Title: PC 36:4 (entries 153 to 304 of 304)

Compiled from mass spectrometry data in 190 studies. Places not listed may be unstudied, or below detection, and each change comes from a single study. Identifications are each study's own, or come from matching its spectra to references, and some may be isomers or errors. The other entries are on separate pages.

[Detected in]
• HepG2 cells (Homo sapiens) | 1 study
• prostate cell lines (Homo sapiens) | 1 study
• adipose stem cells (Homo sapiens) | 1 study
• stool (Homo sapiens) | 1 study
• HEK293T cells (Homo sapiens) | 1 study
• superior frontal grey matter (Homo sapiens) | 1 study
• superior frontal white matter (Homo sapiens) | 1 study
• superior parietal grey matter (Homo sapiens) | 1 study
• superior parietal white matter (Homo sapiens) | 1 study
• neutrophils (Homo sapiens) | 1 study
• thyroid (Homo sapiens) | 1 study
• A375 cells (Homo sapiens) | 1 study
• hippocampus (Homo sapiens) | 1 study
• HT-29 spheroids (Homo sapiens) | 1 study
• MIA PaCa-2 cells (Homo sapiens) | 1 study
• frontal cortex (Homo sapiens) | 1 study
• blood (Homo sapiens) | 1 study
• foreskin fibroblasts (Homo sapiens with human cytomegalovirus) | 1 study
• foreskin fibroblasts (Homo sapiens) | 1 study
• foreskin fibroblasts (Homo sapiens with Human betaherpesvirus 5) | 1 study
• umbilical vein endothelial cells (Homo sapiens) | 1 study
• ARPE-19 cells (Homo sapiens) | 1 study
• MRC-5 cells (Homo sapiens) | 1 study
• MRC-9 cells (Homo sapiens) | 1 study
• glioblastoma stem cells (Homo sapiens) | 1 study
• microglia (Homo sapiens) | 1 study
• A549 cells (Homo sapiens) | 1 study
• foreskin fibroblasts (Human betaherpesvirus 5) | 1 study
• umbilical vein endothelial cells (Human betaherpesvirus 5) | 1 study
• ARPE-19 cells (Human betaherpesvirus 5) | 1 study
• MRC-5 cells (Human betaherpesvirus 5) | 1 study
• MRC-9 cells (Human betaherpesvirus 5) | 1 study
• leaf (Lactuca sativa) | 1 study
• fruit (Malus domestica) | 1 study
• juvenile whole animal (Metacarcinus magister) | 1 study
• whole animal (Metacarcinus magister) | 1 study
• adrenal gland (Mus musculus) | 1 study
• brown adipose tissue (Mus musculus) | 1 study
• ear skin (Mus musculus) | 1 study
• eye (Mus musculus) | 1 study
• small intestine (Mus musculus) | 1 study
• testis (Mus musculus) | 1 study
• white adipose tissue (Mus musculus) | 1 study
• embryonic fibroblasts (Mus musculus) | 1 study
• embryonic stem cells (Mus musculus) | 1 study
• induced pluripotent stem cells (Mus musculus) | 1 study
• epididymal white adipose tissue (Mus musculus) | 1 study
• intestine (Mus musculus) | 1 study
• proximal small intestine (Mus musculus) | 1 study
• distal small intestine (Mus musculus) | 1 study
• gastric antrum (Mus musculus) | 1 study
• gastric corpus (Mus musculus) | 1 study
• dorsal root ganglion (Mus musculus) | 1 study
• epididymal adipose tissue (Mus musculus) | 1 study
• cecum (Mus musculus) | 1 study
• cecum (Mus musculus with Bacteroides thetaiotaomicron) | 1 study
• RAW264.7 cells (Mus musculus) | 1 study
• entorhinal cortex (Mus musculus) | 1 study
• primary visual cortex (Mus musculus) | 1 study
• cortical neurons (Mus musculus) | 1 study
• CH12 cells (Mus musculus) | 1 study
• blood serum (Mus musculus with Toxoplasma gondii) | 1 study
• spinal cord (Mus musculus) | 1 study
• adipose tissue (Mus musculus) | 1 study
• lung (Mus musculus) | 1 study
• articular chondrocytes (Mus musculus) | 1 study
• mPDAC1 cells (Mus musculus) | 1 study
• pancreatic tumor cancer cells (Mus musculus) | 1 study
• pancreatic cancer cells (Mus musculus) | 1 study
• embryonic cerebral cortex (Mus musculus) | 1 study
• CD4+ T cells (Mus musculus) | 1 study
• portal vein plasma (Mus musculus) | 1 study
• microglia (Mus musculus) | 1 study
• cortex (Mus musculus) | 1 study
• leaf (Ocimum basilicum) | 1 study
• blood serum (Oncorhynchus mykiss) | 1 study
• supraspinatus muscle (Rattus norvegicus) | 1 study
• distal colon (Rattus norvegicus) | 1 study
• colon (Rattus norvegicus) | 1 study
• intestinal neoplasm (Rattus norvegicus) | 1 study
• hippocampus (Rattus norvegicus) | 1 study
• gastrocnemius muscle (Rattus norvegicus) | 1 study
• heart (Rattus norvegicus) | 1 study
• kidney (Rattus norvegicus) | 1 study
• lung (Rattus norvegicus) | 1 study
• brown adipose tissue (Rattus norvegicus) | 1 study
• white adipose tissue (Rattus norvegicus) | 1 study
• adult female worms (Schistosoma mansoni) | 1 study
• fruit (Solanum lycopersicum) | 1 study
• cultured cells (Trypanosoma brucei brucei) | 1 study

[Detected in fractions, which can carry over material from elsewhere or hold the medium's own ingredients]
• corpus luteum, lipid droplets (Bos taurus) | 1 study
• culture medium (Homo sapiens) | 1 study
• endometrial mesenchymal stem cells, culture medium (Homo sapiens) | 1 study
• blood plasma, HDL (Homo sapiens) | 1 study
• frontal cortex, extracellular vesicles (Homo sapiens) | 1 study
• gastric antrum, isolated glands (Mus musculus) | 1 study
• gastric corpus, isolated glands (Mus musculus) | 1 study
• RAW264.7 cells, dense microsomes (Mus musculus) | 1 study
• RAW264.7 cells, mitochondria (Mus musculus) | 1 study
• RAW264.7 cells, nucleus (Mus musculus) | 1 study
• RAW264.7 cells, plasma membrane (Mus musculus) | 1 study
• culture medium (Mus musculus) | 1 study
• endothelial cells, extracellular vesicles (Mus musculus) | 1 study
• skeletal muscle, mitochondria (Mus musculus) | 1 study
• gastrocnemius muscle, mitochondria (Rattus norvegicus) | 1 study

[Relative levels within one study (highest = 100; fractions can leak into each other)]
• Mus musculus: hippocampus 100, olfactory bulb 95, cerebral cortex 87, basal ganglia 84, down to pons 39

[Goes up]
• ascorbate vs no ascorbate (24 h) — unpaired adult female Schistosoma mansoni worms cultured in vitro — 1.6-fold (n=5)
• high-fat diet with placebo vs chow diet — plasma of C57BL/6J mice from Jackson Laboratory — 1.8-fold (n=3)
• high-fat diet with placebo vs chow diet — plasma of 129S1/SvImJ mice from Jackson Laboratory — 1.7-fold (n=4)
• high-fat diet with placebo vs chow diet — plasma of 129S6/SvEvTac mice from Taconic Farms — 1.9-fold (n=4)
• long-chain triglyceride ketogenic diet vs control diet — plasma of mice bearing A375 human melanoma xenografts — 1.5-fold (n=11)
• long-chain triglyceride ketogenic diet vs control diet — plasma of mice bearing WM3311 human melanoma xenografts — 2.5-fold (n=10)
• LCT-MCT ketogenic diet vs control diet — plasma of mice bearing WM3311 human melanoma xenografts — 2.1-fold (n=10)
• long-chain triglyceride ketogenic diet vs control diet — plasma of mice bearing WM47 human melanoma xenografts — 1.8-fold (n=7)
• LCT-MCT ketogenic diet vs control diet — plasma of mice bearing WM47 human melanoma xenografts — 1.5-fold (n=7)
• Sob-AM2 chow vs control chow in Cre-positive mice, 18 weeks after tamoxifen — serum of Plp1-iCKO-Myrf mice — 1.5-fold (n=8)
• Fads2 knockout vs wild type — brain of 8-10 week old male C57BL/6J mice — 1.5-fold (n=3)
• eleostearic acid (25 µM, 8 h) vs vehicle, both with non-targeting siRNA — human BT-549 breast cancer cells — 2.1-fold (n=3)
• eleostearic acid (25 µM, 8 h) vs vehicle, both with ACSL1 siRNA — human BT-549 breast cancer cells — 1.9-fold (n=3)
• high-fat diet (placebo water) vs chow diet — cecal contents of 129S6/SvEvTac mice — 2.9-fold (n=4)
• high-fat diet (placebo water) vs chow diet — cecal contents of C57BL/6J mice — 2.9-fold (n=3)
• MMV688796 (0.5 µM, 5 h) vs DMSO — cultured bloodstream-form Trypanosoma brucei brucei strain 427 cells — 2.5-fold (n=3)
• MMV688797 (0.5 µM, 5 h) vs DMSO — cultured bloodstream-form Trypanosoma brucei brucei strain 427 cells — 2.3-fold (n=4)
• ketamine anesthesia vs cervical dislocation — epididymal white adipose tissue of adult male C57BL/6J mice — 1.9-fold (n=8)
• esophageal adenocarcinoma vs healthy normal esophagus — esophageal biopsy tissue from patients — 3.9-fold (n=10)
• exclusive enteral nutrition diet vs omnivore diet — stool of healthy adult volunteers — 4.7-fold (n=10)
• vegan diet vs omnivore diet — stool of healthy adult volunteers — 2.7-fold (n=8)
• cerulenin (IC50, 48 h) vs control — human HCT 116 colorectal cancer spheroids — 2.3-fold (n=5)
• 370 µM homocysteine for 8 h vs 100 µM methionine at 0 h — human MDA-MB-468 breast cancer cells — 1.5-fold (n=3)
• Ldlr knockout vs wild type, both on high cholesterol/high fat diet — thioglycollate-elicited peritoneal macrophages of male mice — 1.6-fold (n=9)
• focal segmental glomerulosclerosis vs healthy — human urine — 2.7-fold (n=9)
• minimal change disease vs healthy — human urine — 1.8-fold (n=10)
• diabetic kidney disease vs healthy control — urine of adult human donors — 10-fold (n=15)

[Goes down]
• diabetic (type 1 diabetes) vs non-diabetic — plasma of 36-week-old non-obese diabetic (NOD) mice — 1.7-fold (n=30)
• cirrhosis vs normal liver histology — blood plasma from adult patients undergoing surgery — 2.1-fold (n=20)
• pancreatic cancer vs healthy — human blood plasma — 1.8-fold (n=104)
• 3 months after delivery vs at delivery — breast milk of lactating women — 1.6-fold (n=44)
• Th17 conditions vs no added cytokines, wild type — in vitro differentiated CD4+ T cells from wild-type C57BL/6 mice — 1.5-fold (n=3)
• fish oil vs control — colon of rats — 1.8-fold (n=3)
• fish oil vs no fish oil, without tumor — distal colon of rats — 1.8-fold (n=3)
• fish oil vs no fish oil, with tumor — distal colon of rats — 2.1-fold (n=3)
• infarct region 3 days after ischemia/reperfusion vs sham control — left ventricle heart tissue of mice — 1.7-fold (n=6)
• border region 3 days after ischemia/reperfusion vs sham control — left ventricle heart tissue of mice — 1.6-fold (n=6)
• Fads2 knockout vs wild type — skeletal muscle of 8-10 week old male C57BL/6J mice — 2.4-fold (n=3)
• aged (112 weeks) vs young (8 weeks) — femoral muscle of male C57BL/6J mice — 1.8-fold (n=5)
• Fads2 knockout vs wild type — testis of 8-10 week old male C57BL/6J mice — 4.5-fold (n=3)
• Alport syndrome vs diabetic kidney disease — urine of adult human donors — 6.8-fold (n=15)

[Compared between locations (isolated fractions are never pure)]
• bone marrow-derived macrophages vs resident peritoneal macrophages — Mus musculus — 2-fold lower (n=6)
• cerebellum vs cerebral cortex, both 16 weeks old — Mus musculus — 1.7-fold lower (n=16)
• cerebellum vs cerebral cortex — brain regions of 92-week-old wild-type C57BL/6N mice — 1.6-fold lower (n=16)
• visceral vs subcutaneous adipose tissue, obese — Homo sapiens — 1.9-fold higher (n=6)